**PP_4856 (Bacterioferritin) in Pseudomonas putida**

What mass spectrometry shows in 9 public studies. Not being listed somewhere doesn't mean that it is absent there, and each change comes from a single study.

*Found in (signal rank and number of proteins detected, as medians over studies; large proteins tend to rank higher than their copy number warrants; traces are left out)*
• cultured cells — #760 of 1800 (6 studies, 660 to 1200)

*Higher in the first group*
• L-malate added to D-alanine vs D-alanine alone [engineered Pseudomonas putida KT2440 strain grown in M9 minimal medium]: 1.7× (n=3)
• isoprenol vs no isoprenol [Pseudomonas putida KT2440 strain HGL0640 cultured in M9 glucose medium]: quantified only in 0640 isoprenol (n=3)
• 2 g/L isoprenol vs glucose [Pseudomonas putida KT2440 wild-type cells carrying plasmid pTE518]: 3.9× (n=2)
• 24 h vs 8 h in deepwell plates [Pseudomonas putida KT2440 engineered strain 2595]: 7.9× (n=3)
• 48 h vs 8 h in deepwell plates [Pseudomonas putida KT2440 engineered strain 2595]: 6.6× (n=3)
• 24 h vs 8 h in tubes [Pseudomonas putida KT2440 engineered strain 2595]: 2.2× (n=3)
• 48 h vs 8 h in tubes [Pseudomonas putida KT2440 engineered strain 2595]: 6.4× (n=3)
• 0.2 mM NaF vs no NaF in crcB deletion [Pseudomonas putida KT2440 cells in early exponential growth]: quantified only in ΔcrcB + NaF (n=3)

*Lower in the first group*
• gacA deletion vs parent strain [engineered Pseudomonas putida KT2440 strain 2162 cells]: 2.7× (n=4)
• CRISPRi of PP_0812, PP_0815 vs control strain [Pseudomonas putida KT2440 isoprenol-producing CRISPRi strains]: 2.9× (n=3)
• CRISPRi of PP_0812, PP_4189 vs control strain [Pseudomonas putida KT2440 isoprenol-producing CRISPRi strains]: 3.8× (n=3)
• CRISPRi of PP_0813, PP_0814, PP_1769 vs control strain [Pseudomonas putida KT2440 isoprenol-producing CRISPRi strains]: 2.5× (n=3)
• CRISPRi of PP_0813, PP_0814 vs control strain [Pseudomonas putida KT2440 isoprenol-producing CRISPRi strains]: 2.9× (n=3)
• CRISPRi PP_0368+PP_0437 vs control strain [Pseudomonas putida KT2440 CRISPRi strains engineered for isoprenol production]: 5.2× (n=3)
• CRISPRi PP_0368+PP_0528+PP_0812 vs control strain [Pseudomonas putida KT2440 CRISPRi strains engineered for isoprenol production]: 8.9× (n=3)
• CRISPRi PP_0368+PP_0751+PP_0812+PP_0815 vs control strain [Pseudomonas putida KT2440 CRISPRi strains engineered for isoprenol production]: 5.6× (n=3)
• CRISPRi PP_0368+PP_0751+PP_0812 vs control strain [Pseudomonas putida KT2440 CRISPRi strains engineered for isoprenol production]: 2.6× (n=3); this study has 15 more such comparisons